**Proteome of human BPH-1 prostate epithelial cells and patient-derived prostate fibroblasts, mono- and co-cultures pooled [1-449 of 1349]**

BPH-1 is an immortalized benign prostate epithelial cell line. Here it was grown alone or in direct contact with fibroblasts isolated from a prostatectomy specimen, either from benign tissue or from tumour (cancer-associated fibroblasts). To tell the two cell types apart, the epithelial cells expressed a bacterial lysine racemase and were fed deuterated D-lysine, while the fibroblasts expressed a bacterial diaminopimelate decarboxylase and made unlabelled lysine from diaminopimelate. This page pools all culture conditions, so it describes a mixture of epithelial and fibroblast proteins.

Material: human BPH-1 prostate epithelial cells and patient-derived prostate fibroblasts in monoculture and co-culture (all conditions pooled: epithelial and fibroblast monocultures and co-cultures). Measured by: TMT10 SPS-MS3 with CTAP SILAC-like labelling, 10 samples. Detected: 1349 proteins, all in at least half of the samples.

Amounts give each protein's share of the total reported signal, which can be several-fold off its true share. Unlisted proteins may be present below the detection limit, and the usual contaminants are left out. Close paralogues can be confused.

VIM (Vimentin): 3.4%; ACTG1 (Actin, cytoplasmic 2): 3.2%; TUBA1B (Tubulin alpha-1B chain): 2.3%; PKM (Pyruvate kinase PKM): 2.1%; ANXA2/ANXA2P2 (Annexin A2): 1.9%; MYH9 (Myosin-9): 1.8%; ANXA5 (Annexin A5): 1.7%; FLNA (Filamin-A): 1.4%; TUBB4B (Tubulin beta-4B chain): 1.2%; S100A6 (Protein S100-A6): 1.1%; TUBB (Tubulin beta chain): 0.86%; GAPDH (Glyceraldehyde-3-phosphate dehydrogenase): 0.83%; H2BC14/H2BC15/H2BC9/… (Histone H2B type 1-M): 0.82%; PLEC (Plectin): 0.8%; ACTN1 (Alpha-actinin-1): 0.8%; H3C15/H3-4/H3C1/… (Histone H3.2): 0.78%; EEF1A1P5/EEF1A1 (Putative elongation factor 1-alpha-like 3): 0.76%; HSPA8 (Heat shock cognate 71 kDa protein): 0.75%; LMNA (Prelamin-A/C): 0.73%; HSP90AB1 (Heat shock protein HSP 90-beta): 0.69%; HEXB (Beta-hexosaminidase subunit beta): 0.68%; HNRNPA2B1 (Heterogeneous nuclear ribonucleoproteins A2/B1): 0.67%; FN1 (Fibronectin): 0.67%; ENO1 (Alpha-enolase): 0.66%; PPIA (Peptidyl-prolyl cis-trans isomerase A): 0.66%.
H4C1 (Histone H4): 0.65%; ALDOA (Fructose-bisphosphate aldolase A): 0.64%; EEF2 (Elongation factor 2): 0.63%; ANXA1 (Annexin A1): 0.62%; YWHAE (14-3-3 protein epsilon): 0.58%; VCL (Vinculin): 0.55%; H2AC14/H2AC12/H2AC6/… (Histone H2A type 1-J): 0.55%; PGK1 (Phosphoglycerate kinase 1): 0.54%; ATP5F1A (ATP synthase F(1) complex subunit alpha, mitochondrial): 0.53%; TPM4 (Tropomyosin alpha-4 chain): 0.5%; AHNAK (Neuroblast differentiation-associated protein AHNAK): 0.49%; TPI1 (Triosephosphate isomerase): 0.47%; ANXA6 (Annexin A6): 0.46%; TKT (Transketolase): 0.45%; PSAP (Prosaposin): 0.44%; FTL (Ferritin light chain): 0.44%; HSP90B1 (Endoplasmin): 0.43%; CALR (Calreticulin): 0.43%; RPSA (Small ribosomal subunit protein uS2): 0.41%; CAVIN1 (Caveolae-associated protein 1): 0.41%; TLN1 (Talin-1): 0.41%; CLTC (Clathrin heavy chain 1): 0.4%; NPM1 (Nucleophosmin): 0.39%; ATP5F1B (ATP synthase F(1) complex subunit beta, mitochondrial): 0.39%; HSPD1 (60 kDa heat shock protein, mitochondrial): 0.39%.
GANAB (Neutral alpha-glucosidase AB): 0.38%; ACTN4 (Alpha-actinin-4): 0.37%; HSPA1B/HSPA1A (Heat shock 70 kDa protein 1B): 0.34%; PDIA3 (Protein disulfide-isomerase A3): 0.33%; MAP4 (Microtubule-associated protein 4): 0.33%; HSPA5 (Endoplasmic reticulum chaperone BiP): 0.33%; CKAP4 (Cytoskeleton-associated protein 4): 0.32%; YWHAZ (14-3-3 protein zeta/delta): 0.32%; VDAC1 (Non-selective voltage-gated ion channel VDAC1): 0.32%; PDIA6 (Protein disulfide-isomerase A6): 0.32%; P4HB (Protein disulfide-isomerase): 0.32%; MSN (Moesin): 0.3%; LDHA (L-lactate dehydrogenase A chain): 0.3%; THBS1 (Thrombospondin-1): 0.3%; SOD1 (Superoxide dismutase [Cu-Zn]): 0.29%; DPYSL2 (Dihydropyrimidinase-related protein 2): 0.29%; TGM2 (Protein-glutamine gamma-glutamyltransferase 2): 0.29%; CTSB (Cathepsin B): 0.29%; EEF1G (Elongation factor 1-gamma): 0.28%; FLNC (Filamin-C): 0.28%; KRT18 (Keratin, type I cytoskeletal 18): 0.27%; VCP (Transitional endoplasmic reticulum ATPase): 0.27%; KRT19 (Keratin, type I cytoskeletal 19): 0.27%; HSP90AA1 (Heat shock protein HSP 90-alpha): 0.27%; COL6A3 (Collagen alpha-3(VI) chain): 0.27%.
MDH2 (Malate dehydrogenase, mitochondrial): 0.27%; KRT8 (Keratin, type II cytoskeletal 8): 0.27%; PRDX6 (Peroxiredoxin-6): 0.27%; SOD2 (Superoxide dismutase [Mn], mitochondrial): 0.26%; RRBP1 (Ribosome-binding protein 1): 0.26%; CTSD (Cathepsin D): 0.26%; TAGLN2 (Transgelin-2): 0.26%; RPN1 (Dolichyl-diphosphooligosaccharide--protein glycosyltransferase subunit 1): 0.25%; SERPINH1 (Serpin H1): 0.25%; PRDX1 (Peroxiredoxin-1): 0.25%; UBA1 (Ubiquitin-like modifier-activating enzyme 1): 0.25%; STOM (Stomatin): 0.24%; ANPEP (Aminopeptidase N): 0.24%; CAP1 (Adenylyl cyclase-associated protein 1): 0.24%; HNRNPU (Heterogeneous nuclear ribonucleoprotein U): 0.24%; MYL12A/MYL12B (Myosin regulatory light chain 12A): 0.23%; EIF4A1/EIF4A2 (Eukaryotic initiation factor 4A-I): 0.23%; TXN (Thioredoxin): 0.23%; PFN1 (Profilin-1): 0.23%; HNRNPA1/HNRNPA1L2 (Heterogeneous nuclear ribonucleoprotein A1): 0.23%; PPIB (Peptidyl-prolyl cis-trans isomerase B): 0.23%; HSPA9 (Stress-70 protein, mitochondrial): 0.22%; CLIC1 (Chloride intracellular channel protein 1): 0.22%; SCARB2 (Lysosome membrane protein 2): 0.22%; EHD2 (EH domain-containing protein 2): 0.22%.
RPS4X (Small ribosomal subunit protein eS4, X isoform): 0.22%; LGALS3 (Galectin-3): 0.22%; CANX (Calnexin): 0.21%; MIF (Macrophage migration inhibitory factor): 0.21%; NT5E (5'-nucleotidase): 0.2%; TPP1 (Tripeptidyl-peptidase 1): 0.2%; SLC25A6/SLC25A4 (ADP/ATP translocase 3): 0.2%; CCT2 (T-complex protein 1 subunit beta): 0.2%; HEXA (Beta-hexosaminidase subunit alpha): 0.2%; RPS3A (Small ribosomal subunit protein eS1): 0.2%; HNRNPH1 (Heterogeneous nuclear ribonucleoprotein H): 0.2%; CD44 (CD44 antigen): 0.19%; IQGAP1 (Ras GTPase-activating-like protein IQGAP1): 0.19%; G6PD (Glucose-6-phosphate 1-dehydrogenase): 0.19%; RPS16 (Small ribosomal subunit protein uS9): 0.19%; PEBP1 (Phosphatidylethanolamine-binding protein 1): 0.19%; GSN (Gelsolin): 0.19%; CALD1 (Caldesmon): 0.19%; VAT1 (Synaptic vesicle membrane protein VAT-1 homolog): 0.18%; RAB7A (Ras-related protein Rab-7a): 0.18%; RPS13 (Small ribosomal subunit protein uS15): 0.18%; GSTP1 (Glutathione S-transferase P): 0.18%; PARK7 (Parkinson disease protein 7): 0.18%; HNRNPD (Heterogeneous nuclear ribonucleoprotein D0): 0.17%; RPL12 (Large ribosomal subunit protein uL11): 0.17%.
ASAH1 (Acid ceramidase): 0.17%; HNRNPK (Heterogeneous nuclear ribonucleoprotein K): 0.17%; RPL3 (Large ribosomal subunit protein uL3): 0.17%; CSRP1 (Cysteine and glycine-rich protein 1): 0.17%; EEF1D (Elongation factor 1-delta): 0.17%; TALDO1 (Transaldolase): 0.17%; TMSB4X (Thymosin beta-4): 0.16%; RNH1 (Ribonuclease inhibitor): 0.16%; FTH1 (Ferritin heavy chain): 0.16%; RPL5 (Large ribosomal subunit protein uL18): 0.16%; AKR1B1 (Aldo-keto reductase family 1 member B1): 0.16%; COTL1 (Coactosin-like protein): 0.16%; LAMP1 (Lysosome-associated membrane glycoprotein 1): 0.16%; ALDOC (Fructose-bisphosphate aldolase C): 0.16%; FSCN1 (Fascin): 0.16%; HNRNPA0 (Heterogeneous nuclear ribonucleoprotein A0): 0.16%; ATP1A1 (Sodium/potassium-transporting ATPase subunit alpha-1): 0.16%; GBA1 (Lysosomal acid glucosylceramidase): 0.16%; SQOR (Sulfide:quinone oxidoreductase, mitochondrial): 0.16%; TUFM (Elongation factor Tu, mitochondrial): 0.16%; GPI (Glucose-6-phosphate isomerase): 0.16%; UCHL1 (Ubiquitin carboxyl-terminal hydrolase isozyme L1): 0.15%; RPS18 (Small ribosomal subunit protein uS13): 0.15%; DYNC1H1 (Cytoplasmic dynein 1 heavy chain 1): 0.15%; DHX9 (ATP-dependent RNA helicase A): 0.15%.
NCL (Nucleolin): 0.15%; HSPB1 (Heat shock protein beta-1): 0.15%; PRDX5 (Peroxiredoxin-5, mitochondrial): 0.15%; RPS8 (Small ribosomal subunit protein eS8): 0.15%; CYB5R3 (NADH-cytochrome b5 reductase 3): 0.15%; CALU (Calumenin): 0.15%; GLRX (Glutaredoxin-1): 0.14%; RPS27A/UBA52/UBB/… (Ubiquitin-ribosomal protein eS31 fusion protein): 0.14%; HADHA (Trifunctional enzyme subunit alpha, mitochondrial): 0.14%; NAMPT (Nicotinamide phosphoribosyltransferase): 0.14%; RPL23 (Large ribosomal subunit protein uL14): 0.14%; RPL18 (Large ribosomal subunit protein eL18): 0.14%; MVP (Major vault protein): 0.14%; HADHB (Trifunctional enzyme subunit beta, mitochondrial): 0.14%; AHCY (Adenosylhomocysteinase): 0.14%; RPL13 (Large ribosomal subunit protein eL13): 0.14%; SYNCRIP (Heterogeneous nuclear ribonucleoprotein Q): 0.14%; CD59 (CD59 glycoprotein): 0.14%; PLIN3 (Perilipin-3): 0.14%; EIF5A/EIF5AL1 (Eukaryotic translation initiation factor 5A-1): 0.13%; CCT6A (T-complex protein 1 subunit zeta): 0.13%; RPS12 (Small ribosomal subunit protein eS12): 0.13%; RPS3 (Small ribosomal subunit protein uS3): 0.13%; PHB1 (Prohibitin 1): 0.13%; FASN (Fatty acid synthase): 0.13%.
RPL4 (Large ribosomal subunit protein uL4): 0.13%; VDAC2 (Non-selective voltage-gated ion channel VDAC2): 0.13%; SEPTIN2 (Septin-2): 0.13%; PTBP1 (Polypyrimidine tract-binding protein 1): 0.13%; RPL31 (Large ribosomal subunit protein eL31): 0.13%; HNRNPM (Heterogeneous nuclear ribonucleoprotein M): 0.13%; TUBB6 (Tubulin beta-6 chain): 0.13%; NAP1L1 (Nucleosome assembly protein 1-like 1): 0.13%; RPL19 (Large ribosomal subunit protein eL19): 0.13%; RPL8 (Large ribosomal subunit protein uL2): 0.13%; MYO1C (Unconventional myosin-Ic): 0.13%; LASP1 (LIM and SH3 domain protein 1): 0.12%; ANXA4 (Annexin A4): 0.12%; TPM3 (Tropomyosin alpha-3 chain): 0.12%; STIP1 (Stress-induced-phosphoprotein 1): 0.12%; GDI2 (Rab GDP dissociation inhibitor beta): 0.12%; SFN (14-3-3 protein sigma): 0.12%; KPNB1 (Importin subunit beta-1): 0.12%; BASP1 (Brain acid soluble protein 1): 0.12%; MYL6 (Myosin light polypeptide 6): 0.12%; SPTAN1 (Spectrin alpha chain, non-erythrocytic 1): 0.12%; RHOA (Transforming protein RhoA): 0.12%; RAB1A (Ras-related protein Rab-1A): 0.12%; FLNB (Filamin-B): 0.12%; CAPN2 (Calpain-2 catalytic subunit): 0.11%.
LMNB2 (Lamin-B2): 0.11%; RCN1 (Reticulocalbin-1): 0.11%; SFPQ (Splicing factor, proline- and glutamine-rich): 0.11%; ACLY (ATP-citrate synthase): 0.11%; ACO1 (Cytoplasmic aconitate hydratase): 0.11%; CCT4 (T-complex protein 1 subunit delta): 0.11%; WDR1 (WD repeat-containing protein 1): 0.11%; PGRMC1 (Membrane-associated progesterone receptor component 1): 0.11%; SERPINB6 (Serpin B6): 0.11%; PRDX3 (Thioredoxin-dependent peroxide reductase, mitochondrial): 0.11%; RPL17 (Large ribosomal subunit protein uL22): 0.11%; NPEPPS (Puromycin-sensitive aminopeptidase): 0.11%; CCT7 (T-complex protein 1 subunit eta): 0.11%; CSTB (Cystatin-B): 0.1%; PRKDC (DNA-dependent protein kinase catalytic subunit): 0.1%; CAVIN3 (Caveolae-associated protein 3): 0.1%, found in 9 of 10; CCT8 (T-complex protein 1 subunit theta): 0.1%; BANF1 (Barrier-to-autointegration factor): 0.1%; PDIA4 (Protein disulfide-isomerase A4): 0.1%; GLB1 (Beta-galactosidase): 0.1%; GNS (N-acetylglucosamine-6-sulfatase): 0.099%; VWA5A (von Willebrand factor A domain-containing protein 5A): 0.098%; DDX39B (Spliceosome RNA helicase DDX39B): 0.098%; NONO (Non-POU domain-containing octamer-binding protein): 0.096%; ERP44 (Endoplasmic reticulum resident protein 44): 0.096%.
MAPRE1 (Microtubule-associated protein RP/EB family member 1): 0.096%; GSTO1 (Glutathione S-transferase omega-1): 0.096%; ANXA7 (Annexin A7): 0.095%; EIF6 (Eukaryotic translation initiation factor 6): 0.094%; CTSC (Dipeptidyl peptidase 1): 0.092%; RPL6 (Large ribosomal subunit protein eL6): 0.092%; S100A11 (Protein S100-A11): 0.092%; LMAN1 (Protein ERGIC-53): 0.091%; EEF1B2 (Elongation factor 1-beta): 0.091%; HYOU1 (Hypoxia up-regulated protein 1): 0.09%; MATR3 (Matrin-3): 0.09%; MDH1 (Malate dehydrogenase, cytoplasmic): 0.09%; PTTG1IP (Pituitary tumor-transforming gene 1 protein-interacting protein): 0.089%; TAGLN (Transgelin): 0.089%; PSME1 (Proteasome activator complex subunit 1): 0.089%; FKBP1A (Peptidyl-prolyl cis-trans isomerase FKBP1A): 0.089%; GNB2/GNB4 (Guanine nucleotide-binding protein G(I)/G(S)/G(T) subunit beta-2): 0.089%; RPS20 (Small ribosomal subunit protein uS10): 0.089%; PABPC1/PABPC3 (Polyadenylate-binding protein 1): 0.088%; CTSA (Lysosomal protective protein): 0.088%; PRMT1 (Protein arginine N-methyltransferase 1): 0.088%; ATIC (Bifunctional purine biosynthesis protein ATIC): 0.088%; GOT2 (Aspartate aminotransferase, mitochondrial): 0.087%; SEPTIN7 (Septin-7): 0.087%; NME2/NME2P1 (Nucleoside diphosphate kinase B): 0.087%.
RPS6 (Small ribosomal subunit protein eS6): 0.087%; TXNRD1 (Thioredoxin reductase 1, cytoplasmic): 0.087%; AP2A1 (AP-2 complex subunit alpha-1): 0.087%; ANP32A (Acidic leucine-rich nuclear phosphoprotein 32 family member A): 0.085%; EZR (Ezrin): 0.085%; PRDX2 (Peroxiredoxin-2): 0.084%; TUBA4A (Tubulin alpha-4A chain): 0.084%; RPS5 (Small ribosomal subunit protein uS7): 0.084%; RPL26/RPL26L1 (Large ribosomal subunit protein uL24): 0.084%; NUTF2 (Nuclear transport factor 2): 0.084%; LAMP2 (Lysosome-associated membrane glycoprotein 2): 0.083%; HNRNPA3 (Heterogeneous nuclear ribonucleoprotein A3): 0.083%; ATP5PO (ATP synthase peripheral stalk subunit OSCP, mitochondrial): 0.082%; IGFBP5 (Insulin-like growth factor-binding protein 5): 0.082%; CAV1 (Caveolin-1): 0.081%; NCSTN (Nicastrin): 0.081%; PRKCSH (Glucosidase 2 subunit beta): 0.081%; PSME2 (Proteasome activator complex subunit 2): 0.08%; RPLP0/RPLP0P6 (Large ribosomal subunit protein uL10): 0.08%; RAP1B/RAP1BL (Ras-related protein Rap-1b): 0.079%; PGD (6-phosphogluconate dehydrogenase, decarboxylating): 0.079%; EIF2S1 (Eukaryotic translation initiation factor 2 subunit 1): 0.079%; DDT/DDTL (D-dopachrome decarboxylase): 0.079%; CCT3 (T-complex protein 1 subunit gamma): 0.079%; AP2B1 (AP-2 complex subunit beta): 0.076%.
SEC31A (Protein transport protein Sec31A): 0.076%; NDUFS3 (NADH dehydrogenase [ubiquinone] iron-sulfur protein 3, mitochondrial): 0.076%; ATP2A2 (Sarcoplasmic/endoplasmic reticulum calcium ATPase 2): 0.075%; SEC22B (Vesicle-trafficking protein SEC22b): 0.075%; DDX17 (Probable ATP-dependent RNA helicase DDX17): 0.075%; YWHAG (14-3-3 protein gamma): 0.075%; RPL9 (Large ribosomal subunit protein uL6): 0.075%; RPS2 (Small ribosomal subunit protein uS5): 0.074%; CSE1L (Exportin-2): 0.074%; ITGB1 (Integrin beta-1): 0.073%; SERPINE2 (Glia-derived nexin): 0.073%; RPN2 (Dolichyl-diphosphooligosaccharide--protein glycosyltransferase subunit 2): 0.073%; GLUD1/GLUD2 (Glutamate dehydrogenase 1, mitochondrial): 0.072%; APRT (Adenine phosphoribosyltransferase): 0.072%; YWHAQ (14-3-3 protein theta): 0.071%; SND1 (Staphylococcal nuclease domain-containing protein 1): 0.071%; PPP2R1A (Serine/threonine-protein phosphatase 2A 65 kDa regulatory subunit A alpha isoform): 0.071%; ACTR3 (Actin-related protein 3): 0.07%; S100A10 (Protein S100-A10): 0.07%; SEPTIN11 (Septin-11): 0.07%; RPL14 (Large ribosomal subunit protein eL14): 0.07%; HMGA1 (High mobility group protein HMG-I/HMG-Y): 0.069%; HK1 (Hexokinase-1): 0.069%; TGFBI (Transforming growth factor-beta-induced protein ig-h3): 0.069%; CCT5 (T-complex protein 1 subunit epsilon): 0.069%.
TNC (Tenascin): 0.069%; UBE2L3 (Ubiquitin-conjugating enzyme E2 L3): 0.069%; LRRC59 (Leucine-rich repeat-containing protein 59): 0.068%; PSMA7 (Proteasome subunit alpha type-7): 0.068%; LDHB (L-lactate dehydrogenase B chain): 0.068%; HMGA2 (High mobility group protein HMGI-C): 0.068%; GDF15 (Growth/differentiation factor 15): 0.068%; RPL15 (Large ribosomal subunit protein eL15): 0.067%; SRSF2 (Serine/arginine-rich splicing factor 2): 0.067%; ERO1A (ERO1-like protein alpha): 0.067%; COMT (Catechol O-methyltransferase): 0.066%; PRCP (Lysosomal Pro-X carboxypeptidase): 0.066%; SRSF3 (Serine/arginine-rich splicing factor 3): 0.065%; ACAT1 (Acetyl-CoA acetyltransferase, mitochondrial): 0.065%; CAPNS1 (Calpain small subunit 1): 0.065%; ACSL4 (Long-chain-fatty-acid--CoA ligase 4): 0.065%; PLS3 (Plastin-3): 0.065%; CAPZA1 (F-actin-capping protein subunit alpha-1): 0.064%; PCBP1 (Poly(rC)-binding protein 1): 0.063%; ALDH9A1 (4-trimethylaminobutyraldehyde dehydrogenase): 0.063%; MGST1 (Microsomal glutathione S-transferase 1): 0.062%; HLA-B (HLA class I histocompatibility antigen, B alpha chain): 0.062%; AKR1A1 (Aldo-keto reductase family 1 member A1): 0.062%; ADH5 (Alcohol dehydrogenase class-3): 0.062%; ASPH (Aspartyl/asparaginyl beta-hydroxylase): 0.062%.
PHB2 (Prohibitin-2): 0.061%; RPLP2 (Large ribosomal subunit protein P2): 0.061%; RPL32 (Large ribosomal subunit protein eL32): 0.061%; COL6A2 (Collagen alpha-2(VI) chain): 0.061%, found in 6 of 10; RPS10/RPS10P5 (Small ribosomal subunit protein eS10): 0.061%; CAPZB (F-actin-capping protein subunit beta): 0.061%; RACK1 (Small ribosomal subunit protein RACK1): 0.06%; RAC1/RAC3/RAC2 (Ras-related C3 botulinum toxin substrate 1): 0.06%; CYCS (Cytochrome c): 0.059%; RPS14 (Small ribosomal subunit protein uS11): 0.059%; DDX1 (ATP-dependent RNA helicase DDX1): 0.059%; SEPTIN9 (Septin-9): 0.059%; HNRNPC/HNRNPCL4/HNRNPCL1/… (Heterogeneous nuclear ribonucleoproteins C1/C2): 0.059%; GARS1 (Glycine--tRNA ligase): 0.059%; ANXA11 (Annexin A11): 0.058%; CAND1 (Cullin-associated NEDD8-dissociated protein 1): 0.058%; TXNDC5 (Thioredoxin domain-containing protein 5): 0.058%; CBR1 (Carbonyl reductase [NADPH] 1): 0.058%; TNFRSF11B (Tumor necrosis factor receptor superfamily member 11B): 0.058%, found in 7 of 10; H1-4 (Histone H1.4): 0.058%; COX5B (Cytochrome c oxidase subunit 5B, mitochondrial): 0.057%; RPS25 (Small ribosomal subunit protein eS25): 0.057%; GFPT1 (Glutamine--fructose-6-phosphate aminotransferase [isomerizing] 1): 0.057%; RPS28 (Small ribosomal subunit protein eS28): 0.057%; RPS19 (Small ribosomal subunit protein eS19): 0.056%.
ILF3 (Interleukin enhancer-binding factor 3): 0.056%; FHL2 (Four and a half LIM domains protein 2): 0.055%; RAB11B/RAB11A (Ras-related protein Rab-11B): 0.055%; UQCRC1 (Cytochrome b-c1 complex subunit 1, mitochondrial): 0.055%; RPL21 (Large ribosomal subunit protein eL21): 0.055%; XRCC6 (X-ray repair cross-complementing protein 6): 0.054%; RPS9 (Small ribosomal subunit protein uS4): 0.054%; ARSA (Arylsulfatase A): 0.054%; TXNDC17 (Thioredoxin domain-containing protein 17): 0.054%; RPL28 (Large ribosomal subunit protein eL28): 0.054%; APEX1 (DNA repair nuclease/redox regulator APEX1): 0.054%; CAPG (Macrophage-capping protein): 0.054%; SPTBN1 (Spectrin beta chain, non-erythrocytic 1): 0.053%; RPL22 (Large ribosomal subunit protein eL22): 0.053%; PGAM1 (Phosphoglycerate mutase 1): 0.053%; COPA (Coatomer subunit alpha): 0.053%; SURF4 (Surfeit locus protein 4): 0.053%; ARF1/ARF3 (ADP-ribosylation factor 1): 0.053%; EIF4H (Eukaryotic translation initiation factor 4H): 0.053%; DARS1 (Aspartate--tRNA ligase, cytoplasmic): 0.053%; CDKN2A (Cyclin-dependent kinase inhibitor 2A): 0.053%; RPL7 (Large ribosomal subunit protein uL30): 0.052%; H1-5 (Histone H1.5): 0.052%; RPL35A (Large ribosomal subunit protein eL33): 0.052%; UBE2N/UBE2NL (Ubiquitin-conjugating enzyme E2 N): 0.051%.
HINT1 (Adenosine 5'-monophosphoramidase HINT1): 0.051%; PSAT1 (Phosphoserine aminotransferase): 0.051%; PHGDH (D-3-phosphoglycerate dehydrogenase): 0.051%; GLO1 (Lactoylglutathione lyase): 0.05%; ZYX (Zyxin): 0.05%; DSTN (Destrin): 0.05%; AK3 (GTP:AMP phosphotransferase AK3, mitochondrial): 0.05%; PSMC6 (26S proteasome regulatory subunit 10B): 0.05%; P4HA1 (Prolyl 4-hydroxylase subunit alpha-1): 0.05%; TUBB2A/TUBB2B (Tubulin beta-2A chain): 0.049%; HSPA4 (Heat shock 70 kDa protein 4): 0.049%; MTHFD1 (C-1-tetrahydrofolate synthase, cytoplasmic): 0.049%; TPD52L2 (Tumor protein D54): 0.049%; KHSRP (Far upstream element-binding protein 2): 0.049%; HP1BP3 (Heterochromatin protein 1-binding protein 3): 0.049%; FKBP10 (Peptidyl-prolyl cis-trans isomerase FKBP10): 0.049%; EPHX1 (Epoxide hydrolase 1): 0.049%; PLBD2 (Putative phospholipase B-like 2): 0.048%; OTUB1 (Ubiquitin thioesterase OTUB1): 0.047%; PSMB1 (Proteasome subunit beta type-1): 0.047%; GSTM3 (Glutathione S-transferase Mu 3): 0.047%; RPS15A (Small ribosomal subunit protein uS8): 0.047%; WARS1 (Tryptophan--tRNA ligase, cytoplasmic): 0.047%; PPP1CC (Serine/threonine-protein phosphatase PP1-gamma catalytic subunit): 0.047%; ALDH1A1 (Aldehyde dehydrogenase 1A1): 0.046%, found in 6 of 10.
DYNLL1 (Dynein light chain 1, cytoplasmic): 0.046%, found in 7 of 10; EPRS1 (Bifunctional glutamate/proline--tRNA ligase): 0.046%; ETFA (Electron transfer flavoprotein subunit alpha, mitochondrial): 0.046%; GBE1 (1,4-alpha-glucan-branching enzyme): 0.046%; ACADVL (Very long-chain specific acyl-CoA dehydrogenase, mitochondrial): 0.046%; EIF3B (Eukaryotic translation initiation factor 3 subunit B): 0.046%; CAPN1 (Calpain-1 catalytic subunit): 0.046%; PCNA (Proliferating cell nuclear antigen): 0.046%; SLC3A2 (Amino acid transporter heavy chain SLC3A2): 0.046%; AKAP12 (A-kinase anchor protein 12): 0.045%; TUBA1C (Tubulin alpha-1C chain): 0.045%; IDH1 (Isocitrate dehydrogenase [NADP] cytoplasmic): 0.045%; RCN3 (Reticulocalbin-3): 0.045%; ETFB (Electron transfer flavoprotein subunit beta): 0.045%; PSMC3 (26S proteasome regulatory subunit 6A): 0.045%; ALDH2 (Aldehyde dehydrogenase, mitochondrial): 0.045%; UBE2V2/UBE2V1 (Ubiquitin-conjugating enzyme E2 variant 2): 0.044%; RPL35 (Large ribosomal subunit protein uL29): 0.044%; MACROH2A1 (Core histone macro-H2A.1): 0.044%; RPL30 (Large ribosomal subunit protein eL30): 0.044%; CTSZ (Cathepsin Z): 0.044%; TARS1 (Threonine--tRNA ligase 1, cytoplasmic): 0.044%; COPB1 (Coatomer subunit beta): 0.044%; RPL13A (Large ribosomal subunit protein uL13): 0.044%; PTGS1 (Prostaglandin G/H synthase 1): 0.044%.
XRCC5 (X-ray repair cross-complementing protein 5): 0.043%; RAB5C (Ras-related protein Rab-5C): 0.043%; DDOST (Dolichyl-diphosphooligosaccharide--protein glycosyltransferase 48 kDa subunit): 0.043%; VPS35 (Vacuolar protein sorting-associated protein 35): 0.043%; CLTA (Clathrin light chain A): 0.043%; ARPC4 (Actin-related protein 2/3 complex subunit 4): 0.043%; RPS21 (Small ribosomal subunit protein eS21): 0.042%; SH3BGRL3 (SH3 domain-binding glutamic acid-rich-like protein 3): 0.042%; CORO1C (Coronin-1C): 0.042%; HDLBP (Vigilin): 0.042%; COPG1 (Coatomer subunit gamma-1): 0.042%; ARF4 (ADP-ribosylation factor 4): 0.042%; RTRAF (RNA transcription, translation and transport factor protein): 0.042%; ATP6V1A (V-type proton ATPase catalytic subunit A): 0.042%; RPS17 (Small ribosomal subunit protein eS17): 0.042%; RALY (RNA-binding protein Raly): 0.042%; ATOX1 (Copper transport protein ATOX1): 0.042%; MT-CO2 (Cytochrome c oxidase subunit 2): 0.041%; PSMA1 (Proteasome subunit alpha type-1): 0.041%; NAA10/NAA11 (N-alpha-acetyltransferase 10): 0.041%; RTN4 (Reticulon-4): 0.041%; HSPE1 (10 kDa heat shock protein, mitochondrial): 0.041%; SRSF1 (Serine/arginine-rich splicing factor 1): 0.041%; ARCN1 (Coatomer subunit delta): 0.041%.

Cytoskeletal proteins dominate the top of the list, led by vimentin, actin and tubulin, with myosin-9, filamin-A, plectin and alpha-actinin-1 close behind, alongside glycolytic enzymes and several annexins. Fibronectin and caveolae-associated protein 1 fit the fibroblast share of the material. Because the sample combines two cell types grown in different proportions across conditions, a protein's rank cannot be assigned to either cell type alone. Values are each protein's share of the total measured intensity, not absolute amounts. The replicates are repeat cultures using fibroblasts from a single patient.